htt, Huntingtin, isoform A in Drosophila melanogaster

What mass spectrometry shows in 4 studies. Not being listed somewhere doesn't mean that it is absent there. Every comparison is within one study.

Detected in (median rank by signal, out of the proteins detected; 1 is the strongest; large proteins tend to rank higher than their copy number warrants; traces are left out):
- S2R+ cells [rank 1300 of 4200 (1 study)]
- prepupa [rank 2900 of 6900 (1 study)]
- larva [rank 2700 of 5000 (1 study)]
- head [rank 3600 of 5800 (2 studies, 2800 to 4300)]